== Pelo – Protein pelota homolog in Mus musculus ==

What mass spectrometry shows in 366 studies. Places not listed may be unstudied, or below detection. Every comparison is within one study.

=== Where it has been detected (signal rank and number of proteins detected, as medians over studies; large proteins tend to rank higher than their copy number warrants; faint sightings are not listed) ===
* NSC-34 cells  rank 780 of 6300 (1 study)
* iKras PDAC cells  rank 730 of 5100 (1 study)
* Hoxb8 progenitor cells  rank 1100 of 4800 (1 study)
* cortical astrocytes  rank 1400 of 6500 (1 study)
* fetal liver HSPCs  rank 1100 of 3800 (1 study)
* Paneth cells  rank 1200 of 4600 (1 study)
* MH22a cells  rank 1400 of 6300 (1 study)
* lens fiber cells  rank 890 of 2300 (1 study)
* Paneth cells (Mus musculus with Salmonella enterica)  rank 1300 of 4600 (1 study)
* embryo head  rank 1800 of 7400 (1 study)
* neural stem cells  rank 1600 of 6000 (2 studies, 1200 to 2100)
* ML-1 cells  rank 1800 of 7000 (1 study)
* mIMCD-3 cells  rank 1700 of 5100 (2 studies, 1100 to 2300)
* reticulocytes  rank 1100 of 2000 (1 study)
* MII oocytes  rank 1700 of 5200 (2 studies, 1600 to 1900)
* Neuro-2a cells  rank 2100 of 7200 (2 studies, 1800 to 2300)
* B16-F10 cells  rank 2100 of 7400 (1 study)
* podocytes  rank 2200 of 7400 (1 study)
* pancreas  rank 2100 of 7000 (3 studies, 1700 to 2300)
* colon (Mus musculus with Citrobacter rodentium)  rank 1700 of 4700 (1 study)
* late 1-cell embryo  rank 1900 of 5200 (2 studies, 1700 to 2000)
* lens  rank 1400 of 3100 (2 studies, 1100 to 1800)
* LM3 cells  rank 2000 of 5800 (1 study)
* hepatocytes  rank 2400 of 7700 (2 studies, 1800 to 3000)
* induced regulatory T cells  rank 1700 of 3800 (1 study)
* late 2-cell embryo  rank 2000 of 5200 (2 studies, 1700 to 2300)
* posterior presomitic mesoderm  rank 2400 of 7400 (1 study)
* anterior presomitic mesoderm  rank 2500 of 7500 (1 study)
* retinal progenitor cells  rank 2000 of 4700 (1 study)
* intestinal organoids  rank 2100 of 5300 (2 studies, 1500 to 2700)
* spermatogonia  rank 2300 of 5900 (2 studies, 1400 to 3200)
* Th17 cells  rank 2300 of 6000 (1 study)
* cortical neurons (Mus musculus with West Nile virus)  rank 2100 of 4800 (1 study)
* tenocytes  rank 2400 of 6200 (1 study)
* primary myoblasts  rank 2400 of 6000 (1 study)
* osteoclasts  rank 1800 of 3400 (1 study)
* E0771 cells  rank 2400 of 6000 (1 study)
* somites  rank 2700 of 7500 (1 study)
* Ba/F3 cells  rank 2300 of 5300 (2 studies, 2200 to 2400)
* inhibitory forebrain neurons  rank 1900 of 3800 (1 study)
* nucleus pulposus  rank 2100 of 4300 (1 study)
* blood progenitor cells  rank 2900 of 8300 (1 study)
* head  rank 2500 of 5800 (1 study)
* embryo  rank 2400 of 5400 (2 studies, 2200 to 2500)
* neocortex  rank 2300 of 5100 (1 study)
* cardiac outflow tract  rank 2600 of 6200 (1 study)
* Purkinje cells  rank 1700 of 2600 (1 study)
* MutuDC cells  rank 2600 of 6400 (1 study)
* bone marrow inflammatory monocytes  rank 2700 of 6700 (1 study)
* heart left ventricle  rank 2400 of 5000 (3 studies, 1600 to 2700)
* thoracic aorta  rank 3000 of 7900 (1 study)
* spinal cord neural stem cells  rank 2400 of 5400 (1 study)
* IMG microglial cells  rank 3000 of 7700 (2 studies, 2900 to 3000)
* pre-B cells  rank 1900 of 3100 (1 study)
* gastrocnemius muscle  rank 2200 of 4100 (3 studies, 1800 to 2400)
* activated CD4+ T cells  rank 2300 of 4600 (2 studies, 2000 to 2600)
* Pfa1 cells  rank 2200 of 4100 (1 study)
* pancreatic islets  rank 2900 of 7200 (4 studies, 2400 to 3400)
* hematopoietic progenitor cells  rank 2800 of 6600 (1 study)
* Hoxb8-derived neutrophils  rank 2200 of 3900 (1 study)
* oocytes  rank 2100 of 3700 (3 studies, 2000 to 2100)
* lymph node T cells  rank 2900 of 7000 (1 study)
* B16 cells  rank 2600 of 5600 (1 study)
* peripheral nerve  rank 1900 of 2900 (1 study)
* liver sinusoidal endothelial cells  rank 2800 of 6500 (1 study)
* lung fibroblasts  rank 3000 of 7100 (1 study)
* pancreatic epithelial cells  rank 2600 of 5400 (1 study)
* AML12 cells  rank 2300 of 4100 (3 studies, 870 to 3600)
* LLC cells  rank 2600 of 5500 (1 study)
* fibroblasts  rank 3200 of 7900 (1 study)
* MIN6 cells  rank 2700 of 5600 (2 studies, 1700 to 3700)
* AML cells  rank 2700 of 5600 (1 study)
* round spermatids  rank 2800 of 6100 (2 studies, 2800 to 2900)
* glomeruli  rank 3600 of 9700 (1 study)
* Hepa 1-6 cells  rank 2800 of 6100 (2 studies, 2700 to 2900)
* quadriceps muscle  rank 2400 of 4200 (2 studies, 1800 to 2900)
* Th2 cells  rank 3100 of 7200 (2 studies, 2400 to 3700)
* immortalized bone marrow-derived macrophages  rank 2700 of 5700 (2 studies, 1800 to 3700)
* subcutaneous adipose tissue  rank 3400 of 8700 (1 study)
* cortical neurons  rank 2800 of 5800 (6 studies, 2000 to 3900)
* testis  rank 3400 of 8400 (5 studies, 1300 to 5500)
* full-grown oocytes  rank 2300 of 3800 (2 studies, 2000 to 2500)
* morula  rank 2400 of 4300 (2 studies, 2300 to 2600)
* blastocyst  rank 2400 of 4400 (3 studies, 2300 to 2600)
* hippocampus  rank 3000 of 6600 (6 studies, 2100 to 4100)
* right ventricle  rank 2500 of 4800 (4 studies, 1100 to 3400)
* liver  rank 2800 of 5600 (53 studies, middle half 2300 to 3400)
* embryonic fibroblasts  rank 3000 of 6400 (18 studies, middle half 2700 to 3600)
* skin fibroblasts  rank 2700 of 5400 (1 study)
* pancreatic cancer organoids  rank 2700 of 5100 (1 study)
* CD8+ T cells  rank 3100 of 6800 (9 studies, middle half 2800 to 3400)
* muscle stem cells  rank 3100 of 6900 (1 study)
* N9 microglia  rank 3000 of 6300 (1 study)
* primary neurons  rank 3600 of 9200 (1 study)
* CD4+ T cells  rank 3200 of 7100 (7 studies, 2600 to 5100)
* soleus muscle  rank 2700 of 5000 (3 studies, 2400 to 2800)
* dorsal root ganglion  rank 3600 of 8800 (2 studies)
* heart  rank 2600 of 4800 (13 studies, middle half 2400 to 3200)
* hippocampal neurons  rank 3300 of 7300 (2 studies, 2700 to 3800)
* C2C12 cells  rank 3000 of 6100 (2 studies, 2800 to 3200)
* T cells  rank 3300 of 7400 (1 study)
* skeletal muscle  rank 2400 of 3800 (7 studies, 1700 to 4200)
* cytotoxic T cells  rank 3100 of 6600 (5 studies, 2200 to 3600)
* bone marrow-derived macrophages  rank 3300 of 7100 (4 studies, 1700 to 4000)
* left atrium  rank 2800 of 5300 (2 studies, 2600 to 3000)
* mini-oocytes  rank 3000 of 6000 (1 study)
* left ventricle  rank 2700 of 4800 (5 studies, 1400 to 3500)
* NIH-3T3 cells  rank 2700 of 4900 (5 studies, 2500 to 2900)
* hepatoma cells  rank 3600 of 8600 (1 study)
* small cell lung cancer cells  rank 2900 of 5700 (1 study)
* cardiomyocytes  rank 3000 of 5800 (2 studies, 2600 to 3300)
* spermatocytes  rank 3300 of 7000 (1 study)
* visceral adipose tissue  rank 3700 of 8700 (1 study)
* brown adipose tissue  rank 2900 of 5300 (3 studies, 2700 to 3900)
* embryonic stem cells  rank 3000 of 5600 (17 studies, middle half 2700 to 3100)
* sciatic nerve  rank 3300 of 6700 (4 studies, 1700 to 4300)
* activated splenocytes  rank 2800 of 5000 (1 study)
* BV-2 cells  rank 3200 of 6200 (3 studies, 2700 to 3200)
* right atrium  rank 3000 of 5500 (2 studies, 2700 to 3300)
* spleen  rank 3600 of 7800 (8 studies, middle half 3000 to 4200)
* cerebral cortex  rank 3300 of 6700 (6 studies, 1900 to 5200)
* calvarial osteoblasts  rank 2900 of 4800 (1 study)
* B cells  rank 3400 of 6800 (2 studies, 2700 to 4000)
* cancer-associated fibroblasts  rank 3100 of 5500 (1 study)
* spinal cord stem cell cultures  rank 2900 of 4900 (1 study)
* microglia  rank 3500 of 7000 (5 studies, 1100 to 4900)
* bEnd.3 cells  rank 3100 of 5600 (1 study)
* kidney tubules  rank 3300 of 6100 (2 studies, 2700 to 3800)
* kidney glomerulus  rank 3900 of 8800 (1 study)
* jejunum  rank 3700 of 7600 (2 studies, 3500 to 3900)
* lung adenocarcinoma cells  rank 3100 of 5500 (1 study)
* kidney  rank 3400 of 6300 (12 studies, middle half 3000 to 4000)
* embryonic cerebral cortex  rank 3400 of 6200 (2 studies, 3200 to 3500)
* forebrain excitatory neurons  rank 2900 of 4700 (1 study)
* striatum  rank 3800 of 7800 (3 studies, 2600 to 5000)
* cerebellum  rank 3400 of 6300 (4 studies, 2800 to 4200)
* diaphragm  rank 3400 of 6100 (1 study)
* spinal cord macrophages  rank 4000 of 8400 (1 study)
* immortalized macrophages  rank 3100 of 4900 (1 study)
* astrocytes  rank 3600 of 6800 (2 studies, 3300 to 4000)
* cortical cultures  rank 2900 of 4200 (1 study)
* intestinal epithelial cells  rank 3900 of 7300 (1 study)
* paw skin  rank 3800 of 6900 (2 studies, 3400 to 4200)
* mast cells  rank 3700 of 6600 (1 study)
* lung tumor  rank 3100 of 4400 (1 study)
* cultured microglia  rank 3900 of 7000 (1 study)
* preCFU-E bone marrow progenitors  rank 3100 of 4400 (1 study)
* pluripotent stem cells  rank 3900 of 7000 (1 study)
* bone marrow  rank 4100 of 7600 (2 studies, 3700 to 4400)
* brain  rank 3700 of 6300 (20 studies, middle half 2900 to 4300)
* thalamus  rank 4400 of 8800 (1 study)
* prefrontal cortex  rank 3800 of 6400 (1 study)
* lung  rank 4200 of 7700 (6 studies, 2200 to 6300)
* colon  rank 4500 of 8800 (3 studies, 4400 to 4500)
* MEF cells  rank 3400 of 5100 (1 study)
* gastruloids  rank 3400 of 5000 (1 study)
* colon epithelial cells  rank 4200 of 7300 (2 studies, 4000 to 4300)
* thymus  rank 4400 of 7900 (2 studies, 4000 to 4800)
* stomach  rank 4300 of 7700 (3 studies, 3300 to 4700)
* RAW264.7 cells  rank 3700 of 5500 (2 studies, 3200 to 4200)
* J774A.1 cells  rank 3900 of 5900 (1 study)
* intestine  rank 4000 of 6200 (2 studies, 2900 to 5100)
* proximal colon  rank 3900 of 5900 (1 study)
* colon epithelium (Mus musculus with Citrobacter rodentium)  rank 4100 of 6300 (1 study)
* distal colon  rank 4000 of 6000 (1 study)
* activated B cells  rank 4600 of 7800 (2 studies, 3900 to 5300)
* ovary  rank 4700 of 7900 (1 study)
* retina  rank 4600 of 7500 (2 studies, 4400 to 4900)
* splenic red pulp macrophages  rank 4300 of 6400 (1 study)
* ileum  rank 4200 of 6100 (1 study)
* peritoneal macrophages  rank 4600 of 6800 (1 study)
* forebrain  rank 4800 of 7600 (1 study)
* small intestine  rank 4600 of 6900 (1 study)
* gonadal white adipocytes  rank 5000 of 7600 (1 study)
* subcutaneous white adipose tissue  rank 4800 of 6900 (2 studies, 3900 to 5600)

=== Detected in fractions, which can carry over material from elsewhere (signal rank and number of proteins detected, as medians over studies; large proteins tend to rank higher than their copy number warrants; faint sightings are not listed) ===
* testis, 80S ribosomes  rank 220 of 1400 (1 study)
* J774 macrophages, light membranes  rank 660 of 3100 (1 study)
* heart left ventricle, soluble fraction  rank 1600 of 5500 (1 study)

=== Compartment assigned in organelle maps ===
* 60s ribosomal subunit  E14TG2a cells
* 60S ribosome  E14TG2a cells

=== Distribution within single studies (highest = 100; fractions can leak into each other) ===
* BV-2 cells 100, microglia 59, cultured microglia 31
* fractions of neural stem cells: cytosol 100, whole 58, nucleus 45

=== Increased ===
* activated vs naive — primary B cells from mouse lymph nodes — 2× (n=3)
* TLR9 ligand added vs none, in wild-type B cells stimulated with anti-IgM and anti-CD40 — splenic CD23+ B cells from mice, purified and stimulated in vitro — 1.7× (n=4)
* TLR9 ligand added vs none, in Rock1 knockout B cells stimulated with anti-IgM and anti-CD40 — splenic CD23+ B cells from mice, purified and stimulated in vitro — 1.7× (n=4)
* anti-CD40 (40 h) vs naive — B cells purified from lymph nodes of adult C57BL/6 mice — 1.7× (n=3)
* anti-CD40 + IL-4 (40 h) vs naive — B cells purified from lymph nodes of adult C57BL/6 mice — 3.7× (n=3)
* anti-IgM (40 h) vs naive — B cells purified from lymph nodes of adult C57BL/6 mice — 2.7× (n=3)
* anti-IgM + anti-CD40 (40 h) vs naive — B cells purified from lymph nodes of adult C57BL/6 mice — 4.4× (n=3); this study has 2 more such comparisons
* CD3/CD28 stimulation for 48 h vs not stimulated, Foxk1 knockout — CD8+ T cells from wild-type mice — 2.7× (n=4)
* 24 h of epiblast-like cell induction vs untreated — mouse embryonic stem cells (E14TG2a) differentiated towards epiblast-like cells — 1.5× (n=4)
* 48 h of epiblast-like cell induction vs untreated — mouse embryonic stem cells (E14TG2a) differentiated towards epiblast-like cells — 1.5× (n=4)
* 72 h of epiblast-like cell induction vs untreated — mouse embryonic stem cells (E14TG2a) differentiated towards epiblast-like cells — 1.5× (n=4)
* serum/LIF steady state vs 2iL ground state — mouse E14Tg2a embryonic stem cells — 1.7× (n=3)
* 2iL to serum/LIF for 7 days vs 2iL — mouse E14Tg2a embryonic stem cells — 1.6× (n=3)
* RAPIDASH eluate vs sucrose cushion pellet — ribosome-associated proteins enriched by RAPIDASH from mouse E14 embryonic stem cells vs ribosome-containing sucrose cushion pellet from mouse E14 embryonic stem cells — 1.6× (n=3)
* ethanol vs untreated, in Bbs4 knockout cells — mouse kidney medullary (KM) cells — 2.1× (n=3)
* valinomycin with oleic acid vs valinomycin alone — mouse NIH-3T3 fibroblasts — quantified only in Valinomycin + oleic acid (n=3)

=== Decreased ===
* Eif4a1 knockout vs wild type — splenic B cells from Cd23-cre mice activated for 24 h on CD40L-expressing feeder cells with IL-4 — 2.1× (n=3)
* rapamycin vs no rapamycin, both with anti-IgM + anti-CD40 + IL-4 — primary B cells from mouse lymph nodes, activated in culture — 2.3× (n=3)
* MYCi361 vs untreated, both activated — primary B cells from mouse lymph nodes — 1.6× (n=3)
* wild-type C. rodentium-attached cells (6 dpi) vs uninfected — EpCAM+ colonic epithelial cells sorted from distal colon of C57BL/6 mice — 1.5× (n=3)
* CRM12 C. rodentium-attached cells (6 dpi) vs uninfected — EpCAM+ colonic epithelial cells sorted from distal colon of C57BL/6 mice — 1.3× (n=3)
* Beng50 vs untreated, wild-type cells — cultured mouse cells with wild-type ZNG1 — 1.8× (n=4)
* COX10 knockout vs wild type — gastrocnemius muscle of adult male mice — 1.7× (n=3)
* Lrrc58 siRNA B vs scramble siRNA — primary hepatocytes isolated from mouse liver, cultured — 1.7× (n=5)
* K6W-Ub transgenic vs wild type, at postnatal day 1 — whole lenses of postnatal day 1 C57BL/6J mice — 1.3× (n=3)
* 4 weeks vs 1 week of age — spleen of C57BL/6J mice — 1.5× (n=10)
* NHWD870 (4 mg/kg, 3 weeks) vs untreated — testis of six-week-old male C57 mice — 1.4× (n=3)

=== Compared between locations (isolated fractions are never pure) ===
* kidney vs liver, ZT4 — Mus musculus nuclear extract — 1.6× lower (n=3)
* kidney vs liver, ZT7 — Mus musculus nuclear extract — 1.7× lower (n=3)
* liver vs brain — Mus musculus — 1.4× higher (n=2)
* liver vs brain — Mus musculus — 1.5× higher (n=2)
* lung vs liver, ZT7 — Mus musculus nuclear extract — 2.6× lower (n=3)
* lung vs liver, ZT10 — Mus musculus nuclear extract — 3.7× lower (n=3)
* nucleus vs cytosol — mouse neural stem cells — 2.3× lower (n=4)

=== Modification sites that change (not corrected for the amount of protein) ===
* S55 phosphorylation (Q80X73): insulin (100 nM, 10 min) vs no insulin, in control cells — mouse 3T3-L1 adipocytes differentiated in culture — 4.3× higher (n=6)
* S55 phosphorylation (Q80X73): antimycin A vs untreated, both insulin-stimulated — mouse 3T3-L1 adipocytes differentiated in culture — 2× lower (n=4)